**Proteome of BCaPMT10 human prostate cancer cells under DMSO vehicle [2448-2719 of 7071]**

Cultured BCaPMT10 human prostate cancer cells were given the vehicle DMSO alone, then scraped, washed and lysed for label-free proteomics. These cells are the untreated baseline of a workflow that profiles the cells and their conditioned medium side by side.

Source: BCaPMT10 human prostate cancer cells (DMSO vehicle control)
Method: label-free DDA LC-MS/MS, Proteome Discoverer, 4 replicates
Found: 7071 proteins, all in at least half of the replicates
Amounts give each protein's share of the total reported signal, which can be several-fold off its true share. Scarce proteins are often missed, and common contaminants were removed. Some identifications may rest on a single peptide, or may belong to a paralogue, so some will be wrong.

| symbol | description | amount (ppm) | detected in |
| --- | --- | --- | --- |
| FASTKD5 | FAST kinase domain-containing protein 5, mitochondrial | 32 | 4/4 |
| NOVA2 | RNA-binding protein Nova-2 | 32 | 4/4 |
| CEP97 | Centrosomal protein of 97 kDa | 32 | 4/4 |
| INPP4B | Inositol polyphosphate 4-phosphatase type II | 32 | 4/4 |
| FAM120B | Constitutive coactivator of peroxisome proliferator-activated receptor gamma | 31 | 4/4 |
| NMT1 | Glycylpeptide N-tetradecanoyltransferase 1 | 31 | 4/4 |
| MRPL27 | Large ribosomal subunit protein bL27m | 31 | 4/4 |
| MINPP1 | Multiple inositol polyphosphate phosphatase 1 | 31 | 4/4 |
| HDAC3 | Histone deacetylase 3 | 31 | 4/4 |
| FLII | Protein flightless-1 homolog | 31 | 4/4 |
| RP2 | Protein XRP2 | 31 | 4/4 |
| GPS1 | COP9 signalosome complex subunit 1 | 31 | 4/4 |
| SELENOT | Thioredoxin reductase-like selenoprotein T | 31 | 4/4 |
| RNMT | mRNA cap guanine-N(7) methyltransferase | 31 | 4/4 |
| IER3IP1 | Immediate early response 3-interacting protein 1 | 31 | 4/4 |
| BRD2 | Bromodomain-containing protein 2 | 31 | 4/4 |
| PEBP1 | Phosphatidylethanolamine-binding protein 1 | 31 | 4/4 |
| CPVL | Probable serine carboxypeptidase CPVL | 31 | 4/4 |
| CCDC175 | Coiled-coil domain-containing protein 175 | 31 | 4/4 |
| TIMP1 | Metalloproteinase inhibitor 1 | 31 | 4/4 |
| MAN2C1 | Alpha-mannosidase 2C1 | 31 | 4/4 |
| EXOSC4 | Exosome complex component RRP41 | 31 | 4/4 |
| RRP7A | Ribosomal RNA-processing protein 7 homolog A | 31 | 4/4 |
| FLOT1 | Flotillin-1 | 31 | 4/4 |
| ZNF771 | Zinc finger protein 771 | 31 | 4/4 |
| FDX1 | Adrenodoxin, mitochondrial | 31 | 4/4 |
| ITCH | E3 ubiquitin-protein ligase Itchy homolog | 31 | 4/4 |
| DNAJC19 | Mitochondrial import inner membrane translocase subunit TIM14 | 31 | 4/4 |
| SRSF12 | Serine/arginine-rich splicing factor 12 | 31 | 4/4 |
| WDR11 | WD repeat-containing protein 11 | 31 | 4/4 |
| SHPRH | E3 ubiquitin-protein ligase SHPRH | 31 | 4/4 |
| ZNF100 | Zinc finger protein 100 | 31 | 4/4 |
| PPP4R3B | Serine/threonine-protein phosphatase 4 regulatory subunit 3B | 31 | 4/4 |
| RCOR3 | REST corepressor 3 | 31 | 4/4 |
| CDIPT | CDP-diacylglycerol--inositol 3-phosphatidyltransferase | 31 | 4/4 |
| PFDN5 | Prefoldin subunit 5 | 31 | 4/4 |
| ABCF2 | ATP-binding cassette sub-family F member 2 | 31 | 4/4 |
| PPME1 | Protein phosphatase methylesterase 1 | 31 | 4/4 |
| ARHGEF1 | Rho guanine nucleotide exchange factor 1 | 31 | 4/4 |
| ALG8 | Dolichyl pyrophosphate Glc1Man9GlcNAc2 alpha-1,3-glucosyltransferase | 31 | 4/4 |
| HTRA1 | Serine protease HTRA1 | 31 | 4/4 |
| UAP1 | UDP-N-acetylhexosamine pyrophosphorylase | 31 | 4/4 |
| TUT7 | Terminal uridylyltransferase 7 | 31 | 4/4 |
| CARM1 | Histone-arginine methyltransferase CARM1 | 31 | 4/4 |
| GOLGA4 | Golgin subfamily A member 4 | 30 | 4/4 |
| PMM2 | Phosphomannomutase 2 | 30 | 4/4 |
| ASNS | Asparagine synthetase [glutamine-hydrolyzing] | 30 | 4/4 |
| RND3 | Rho-related GTP-binding protein RhoE | 30 | 4/4 |
| RANBP3 | Ran-binding protein 3 | 30 | 4/4 |
| PIPSL | Putative PIP5K1A and PSMD4-like protein | 30 | 4/4 |
| MAPK1 | Mitogen-activated protein kinase 1 | 30 | 4/4 |
| CDY2A | Testis-specific chromodomain protein Y 2 | 30 | 4/4 |
| TMEM209 | Transmembrane protein 209 | 30 | 4/4 |
| CRNKL1 | Crooked neck-like protein 1 | 30 | 4/4 |
| EFNB1 | Ephrin-B1 | 30 | 4/4 |
| ACP3 | Prostatic acid phosphatase | 30 | 4/4 |
| GET3 | ATPase GET3 | 30 | 4/4 |
| UBA6 | Ubiquitin-like modifier-activating enzyme 6 | 30 | 4/4 |
| FERMT1 | Fermitin family homolog 1 | 30 | 4/4 |
| IQCA1 | Dynein regulatory complex protein 11 | 30 | 4/4 |
| AKR1C1 | Aldo-keto reductase family 1 member C1 | 30 | 4/4 |
| PLAU | Urokinase-type plasminogen activator | 30 | 4/4 |
| ACTR3B | Actin-related protein 3B | 30 | 4/4 |
| AKAP8 | A-kinase anchor protein 8 | 30 | 4/4 |
| ELOVL1 | Very long chain fatty acid elongase 1 | 30 | 4/4 |
| VAMP2 | Vesicle-associated membrane protein 2 | 30 | 4/4 |
| MRPS18C | Small ribosomal subunit protein bS18m | 30 | 4/4 |
| MAVS | Mitochondrial antiviral-signaling protein | 30 | 4/4 |
| CETN2 | Centrin-2 | 30 | 4/4 |
| SYNM | Synemin | 30 | 4/4 |
| POLR1A | DNA-directed RNA polymerase I subunit RPA1 | 30 | 4/4 |
| TRUB1 | Pseudouridylate synthase TRUB1 | 30 | 4/4 |
| CORO6 | Coronin-6 | 30 | 4/4 |
| TRIP11 | Thyroid receptor-interacting protein 11 | 30 | 4/4 |
| FAM9B | Protein FAM9B | 30 | 4/4 |
| GORASP2 | Golgi reassembly-stacking protein 2 | 30 | 4/4 |
| ARHGAP1 | Rho GTPase-activating protein 1 | 30 | 4/4 |
| DOCK7 | Dedicator of cytokinesis protein 7 | 30 | 4/4 |
| CYP2S1 | Cytochrome P450 2S1 | 30 | 4/4 |
| NR3C2 | Mineralocorticoid receptor | 30 | 4/4 |
| ACP1 | Low molecular weight phosphotyrosine protein phosphatase | 30 | 4/4 |
| IFT74 | Intraflagellar transport protein 74 homolog | 30 | 4/4 |
| LMCD1 | LIM and cysteine-rich domains protein 1 | 30 | 4/4 |
| HERC1 | Probable E3 ubiquitin-protein ligase HERC1 | 30 | 4/4 |
| UBE2L3 | Ubiquitin-conjugating enzyme E2 L3 | 30 | 4/4 |
| STMN2 | Stathmin-2 | 30 | 4/4 |
| PLPBP | Pyridoxal phosphate homeostasis protein | 30 | 4/4 |
| TUBA4A | Tubulin alpha-4A chain | 30 | 4/4 |
| PCNP | PEST proteolytic signal-containing nuclear protein | 30 | 4/4 |
| RBM42 | RNA-binding protein 42 | 30 | 4/4 |
| NSA2 | Ribosome biogenesis protein NSA2 homolog | 30 | 4/4 |
| RNF17 | RING finger protein 17 | 30 | 3/4 |
| TACC1 | Transforming acidic coiled-coil-containing protein 1 | 30 | 4/4 |
| KDM2A | Lysine-specific demethylase 2A | 30 | 4/4 |
| REV3L | DNA polymerase zeta catalytic subunit | 30 | 4/4 |
| MECOM | Histone-lysine N-methyltransferase MECOM | 30 | 4/4 |
| PTDSS1 | Phosphatidylserine synthase 1 | 30 | 4/4 |
| USP35 | Ubiquitin carboxyl-terminal hydrolase 35 | 29 | 4/4 |
| MRPL18 | Large ribosomal subunit protein uL18m | 29 | 4/4 |
| UBA3 | NEDD8-activating enzyme E1 catalytic subunit | 29 | 4/4 |
| NACA4P | Putative nascent polypeptide-associated complex subunit alpha-like protein | 29 | 4/4 |
| RAB28 | Ras-related protein Rab-28 | 29 | 4/4 |
| CNIH4 | Protein cornichon homolog 4 | 29 | 4/4 |
| SEL1L | Protein sel-1 homolog 1 | 29 | 4/4 |
| PPIG | Peptidyl-prolyl cis-trans isomerase G | 29 | 4/4 |
| COPS6 | COP9 signalosome complex subunit 6 | 29 | 4/4 |
| WDR44 | WD repeat-containing protein 44 | 29 | 4/4 |
| SNAP91 | Clathrin coat assembly protein AP180 | 29 | 4/4 |
| CNTRL | Centriolin | 29 | 4/4 |
| ZNF292 | Zinc finger protein 292 | 29 | 4/4 |
| SLC43A3 | Equilibrative nucleobase transporter 1 | 29 | 4/4 |
| SCO1 | Protein SCO1 homolog, mitochondrial | 29 | 4/4 |
| TSSK4 | Testis-specific serine/threonine-protein kinase 4 | 29 | 4/4 |
| PREB | Guanine nucleotide-exchange factor SEC12 | 29 | 4/4 |
| CLPP | ATP-dependent Clp protease proteolytic subunit, mitochondrial | 29 | 4/4 |
| TMEM70 | Transmembrane protein 70, mitochondrial | 29 | 4/4 |
| CWF19L2 | CWF19-like protein 2 | 29 | 4/4 |
| ZGPAT | Zinc finger CCCH-type with G patch domain-containing protein | 29 | 4/4 |
| NDUFA7 | NADH dehydrogenase [ubiquinone] 1 alpha subcomplex subunit 7 | 29 | 4/4 |
| AKAP12 | A-kinase anchor protein 12 | 29 | 4/4 |
| RAB2B | Ras-related protein Rab-2B | 29 | 4/4 |
| EXOSC1 | Exosome complex component CSL4 | 29 | 4/4 |
| DDX41 | Probable ATP-dependent RNA helicase DDX41 | 29 | 4/4 |
| ARAP2 | Arf-GAP with Rho-GAP domain, ANK repeat and PH domain-containing protein 2 | 29 | 4/4 |
| EPB41L2 | Band 4.1-like protein 2 | 29 | 4/4 |
| ARPC1A | Actin-related protein 2/3 complex subunit 1A | 29 | 4/4 |
| NUP58 | Nucleoporin p58/p45 | 29 | 4/4 |
| BCAR1 | Breast cancer anti-estrogen resistance protein 1 | 29 | 4/4 |
| MGAT1 | Alpha-1,3-mannosyl-glycoprotein 2-beta-N-acetylglucosaminyltransferase | 29 | 4/4 |
| PGM2 | Phosphopentomutase | 29 | 4/4 |
| CDS2 | Phosphatidate cytidylyltransferase 2 | 29 | 4/4 |
| NSD3 | Histone-lysine N-methyltransferase NSD3 | 29 | 4/4 |
| TMEM167A | Protein kish-A | 29 | 4/4 |
| KIFBP | KIF-binding protein | 29 | 4/4 |
| WDR74 | WD repeat-containing protein 74 | 29 | 4/4 |
| NID2 | Nidogen-2 | 28 | 4/4 |
| DFFA | DNA fragmentation factor subunit alpha | 28 | 4/4 |
| IFFO1 | Non-homologous end joining factor IFFO1 | 28 | 4/4 |
| MPHOSPH9 | M-phase phosphoprotein 9 | 28 | 4/4 |
| ADD1 | Alpha-adducin | 28 | 4/4 |
| CARTPT | Cocaine- and amphetamine-regulated transcript protein | 28 | 4/4 |
| NLRX1 | NLR family member X1 | 28 | 4/4 |
| SHMT1 | Serine hydroxymethyltransferase, cytosolic | 28 | 4/4 |
| PTPN11 | Tyrosine-protein phosphatase non-receptor type 11 | 28 | 4/4 |
| STX4 | Syntaxin-4 | 28 | 4/4 |
| RAP2A | Ras-related protein Rap-2a | 28 | 4/4 |
| ARF6 | ADP-ribosylation factor 6 | 28 | 4/4 |
| LRRC27 | Leucine-rich repeat-containing protein 27 | 28 | 4/4 |
| TUBB3 | Tubulin beta-3 chain | 28 | 4/4 |
| UTP3 | Something about silencing protein 10 | 28 | 4/4 |
| TOMM7 | Mitochondrial import receptor subunit TOM7 homolog | 28 | 4/4 |
| COPS3 | COP9 signalosome complex subunit 3 | 28 | 4/4 |
| VAMP5 | Vesicle-associated membrane protein 5 | 28 | 4/4 |
| PDCD10 | Programmed cell death protein 10 | 28 | 4/4 |
| PMVK | Phosphomevalonate kinase | 28 | 4/4 |
| PXN | Paxillin | 28 | 4/4 |
| UBE2D3 | Ubiquitin-conjugating enzyme E2 D3 | 28 | 4/4 |
| POLR2C | DNA-directed RNA polymerase II subunit RPB3 | 28 | 4/4 |
| BUB1 | Mitotic checkpoint serine/threonine-protein kinase BUB1 | 28 | 4/4 |
| TXLNA | Alpha-taxilin | 28 | 4/4 |
| KMT2D | Histone-lysine N-methyltransferase 2D | 28 | 4/4 |
| RAB5B | Ras-related protein Rab-5B | 28 | 4/4 |
| MCM8 | DNA helicase MCM8 | 28 | 4/4 |
| MXRA7 | Matrix-remodeling-associated protein 7 | 28 | 4/4 |
| GRN | Progranulin | 28 | 4/4 |
| CEPT1 | Choline/ethanolaminephosphotransferase 1 | 28 | 4/4 |
| NDUFA6 | NADH dehydrogenase [ubiquinone] 1 alpha subcomplex subunit 6 | 28 | 4/4 |
| DHX38 | Pre-mRNA-splicing factor ATP-dependent RNA helicase PRP16 | 28 | 4/4 |
| CDV3 | Protein CDV3 homolog | 28 | 4/4 |
| ATAD2 | ATPase family AAA domain-containing protein 2 | 28 | 4/4 |
| ARID4B | AT-rich interactive domain-containing protein 4B | 28 | 4/4 |
| COASY | Bifunctional coenzyme A synthase | 28 | 4/4 |
| BRI3BP | BRI3-binding protein | 27 | 4/4 |
| ROGDI | Protein rogdi homolog | 27 | 4/4 |
| COPZ1 | Coatomer subunit zeta-1 | 27 | 4/4 |
| VKORC1L1 | Vitamin K epoxide reductase complex subunit 1-like protein 1 | 27 | 4/4 |
| NCAPG | Condensin complex subunit 3 | 27 | 4/4 |
| FAM98A | Protein FAM98A | 27 | 4/4 |
| UBE2M | NEDD8-conjugating enzyme Ubc12 | 27 | 4/4 |
| DHRS3 | Short-chain dehydrogenase/reductase 3 | 27 | 4/4 |
| MTA1 | Metastasis-associated protein MTA1 | 27 | 4/4 |
| VKORC1 | Vitamin K epoxide reductase complex subunit 1 | 27 | 4/4 |
| ENY2 | Transcription and mRNA export factor ENY2 | 27 | 4/4 |
| MRPS14 | Small ribosomal subunit protein uS14m | 27 | 4/4 |
| IWS1 | Protein IWS1 homolog | 27 | 4/4 |
| MBNL3 | Muscleblind-like protein 3 | 27 | 4/4 |
| UACA | Uveal autoantigen with coiled-coil domains and ankyrin repeats | 27 | 4/4 |
| HMGCL | Hydroxymethylglutaryl-CoA lyase, mitochondrial | 27 | 4/4 |
| RIOX2 | Ribosomal oxygenase 2 | 27 | 4/4 |
| MNS1 | Meiosis-specific nuclear structural protein 1 | 27 | 4/4 |
| RNF114 | E3 ubiquitin-protein ligase RNF114 | 27 | 4/4 |
| GNL1 | Guanine nucleotide-binding protein-like 1 | 27 | 4/4 |
| GDAP1 | Ganglioside-induced differentiation-associated protein 1 | 27 | 4/4 |
| EIF3K | Eukaryotic translation initiation factor 3 subunit K | 27 | 4/4 |
| MAN1A1 | Mannosyl-oligosaccharide 1,2-alpha-mannosidase IA | 27 | 4/4 |
| C1R | Complement C1r subcomponent | 27 | 4/4 |
| PPHLN1 | Periphilin-1 | 27 | 4/4 |
| SLC35F6 | Solute carrier family 35 member F6 | 27 | 4/4 |
| ME1 | NADP-dependent malic enzyme | 27 | 4/4 |
| MT1M | Metallothionein-1M | 27 | 4/4 |
| CUL4A | Cullin-4A | 27 | 4/4 |
| ENOPH1 | Enolase-phosphatase E1 | 27 | 4/4 |
| CDK5RAP1 | Mitochondrial tRNA methylthiotransferase CDK5RAP1 | 27 | 4/4 |
| HSBP1 | Heat shock factor-binding protein 1 | 27 | 4/4 |
| UBQLN2 | Ubiquilin-2 | 27 | 4/4 |
| RDH12 | Retinol dehydrogenase 12 | 27 | 4/4 |
| SOD1 | Superoxide dismutase [Cu-Zn] | 27 | 4/4 |
| ABHD11 | sn-1-specific diacylglycerol lipase ABHD11 | 27 | 4/4 |
| CLPTM1L | Lipid scramblase CLPTM1L | 27 | 4/4 |
| TMEM41A | Transmembrane protein 41A | 27 | 4/4 |
| C11orf98 | Uncharacterized protein C11orf98 | 27 | 4/4 |
| LSG1 | Large subunit GTPase 1 homolog | 27 | 4/4 |
| CLUH | Clustered mitochondria protein homolog | 27 | 4/4 |
| PHTF2 | Protein PHTF2 | 27 | 4/4 |
| OSBP | Oxysterol-binding protein 1 | 26 | 4/4 |
| RAB3B | Ras-related protein Rab-3B | 26 | 4/4 |
| SNX8 | Sorting nexin-8 | 26 | 4/4 |
| ARPC5 | Actin-related protein 2/3 complex subunit 5 | 26 | 4/4 |
| OR2A25 | Olfactory receptor 2A25 | 26 | 4/4 |
| STIM1 | Stromal interaction molecule 1 | 26 | 4/4 |
| DCTPP1 | dCTP pyrophosphatase 1 | 26 | 4/4 |
| DRAP1 | Dr1-associated corepressor | 26 | 4/4 |
| CCNK | Cyclin-K | 26 | 4/4 |
| DNM2 | Dynamin-2 | 26 | 4/4 |
| KRI1 | Protein KRI1 homolog | 26 | 4/4 |
| ACTL6B | Actin-like protein 6B | 26 | 4/4 |
| ATP9B | Probable phospholipid-transporting ATPase IIB | 26 | 4/4 |
| ATP2B1 | Plasma membrane calcium-transporting ATPase 1 | 26 | 4/4 |
| MAP1S | Microtubule-associated protein 1S | 26 | 4/4 |
| MYCBP | c-Myc-binding protein | 26 | 4/4 |
| TIMM23 | Mitochondrial import inner membrane translocase subunit Tim23 | 26 | 4/4 |
| UQCC3 | Ubiquinol-cytochrome-c reductase complex assembly factor 3 | 26 | 4/4 |
| PAIP1 | Polyadenylate-binding protein-interacting protein 1 | 26 | 4/4 |
| GTF3C5 | General transcription factor 3C polypeptide 5 | 26 | 4/4 |
| MAML2 | Mastermind-like protein 2 | 26 | 4/4 |
| FAM83H | Protein FAM83H | 26 | 4/4 |
| HMGB1P1 | High mobility group protein B1-like 1 | 26 | 4/4 |
| ATRX | Transcriptional regulator ATRX | 26 | 4/4 |
| NSRP1 | Nuclear speckle splicing regulatory protein 1 | 26 | 4/4 |
| UBE2C | Ubiquitin-conjugating enzyme E2 C | 26 | 4/4 |
| AP2A2 | AP-2 complex subunit alpha-2 | 26 | 4/4 |
| NUP88 | Nuclear pore complex protein Nup88 | 26 | 4/4 |
| JAGN1 | Protein jagunal homolog 1 | 26 | 4/4 |
| PANX1 | Pannexin-1 | 26 | 4/4 |
| TPD52 | Tumor protein D52 | 26 | 4/4 |
| ALDH6A1 | Methylmalonate-semialdehyde/malonate-semialdehyde dehydrogenase [acylating], mitochondrial | 26 | 4/4 |
| LAMTOR2 | Ragulator complex protein LAMTOR2 | 26 | 4/4 |
| C9orf78 | Splicing factor C9orf78 | 26 | 4/4 |
| YTHDC1 | YTH domain-containing protein 1 | 26 | 4/4 |
| ZC3H13 | Zinc finger CCCH domain-containing protein 13 | 26 | 4/4 |
| MYO18B | Unconventional myosin-XVIIIb | 26 | 4/4 |
| UNC13B | Protein unc-13 homolog B | 26 | 4/4 |
| MYH14 | Myosin-14 | 26 | 4/4 |
| MRPL22 | Large ribosomal subunit protein uL22m | 26 | 4/4 |
| RHOD | Rho-related GTP-binding protein RhoD | 26 | 4/4 |
| LIN7A | Protein lin-7 homolog A | 26 | 4/4 |
| CAPG | Macrophage-capping protein | 26 | 4/4 |
| MCMBP | Mini-chromosome maintenance complex-binding protein | 26 | 4/4 |
| WDR77 | Methylosome protein WDR77 | 26 | 4/4 |
| SLC10A3 | P3 protein | 26 | 4/4 |
| NDUFS7 | NADH dehydrogenase [ubiquinone] iron-sulfur protein 7, mitochondrial | 26 | 4/4 |
| LYRM7 | Complex III assembly factor LYRM7 | 26 | 4/4 |
| HSPG2 | Basement membrane-specific heparan sulfate proteoglycan core protein | 26 | 4/4 |
| GNA11 | Guanine nucleotide-binding protein subunit alpha-11 | 26 | 4/4 |
| NDUFA3 | NADH dehydrogenase [ubiquinone] 1 alpha subcomplex subunit 3 | 25 | 4/4 |
| DIS3 | Exosome complex exonuclease RRP44 | 25 | 4/4 |
| EXOSC8 | Exosome complex component RRP43 | 25 | 4/4 |
| AKR1A1 | Aldo-keto reductase family 1 member A1 | 25 | 4/4 |
| PTX4 | Pentraxin-4 | 25 | 4/4 |
| UBR4 | E3 ubiquitin-protein ligase UBR4 | 25 | 4/4 |
| PITPNB | Phosphatidylinositol transfer protein beta isoform | 25 | 4/4 |
| MMGT1 | ER membrane protein complex subunit 5 | 25 | 4/4 |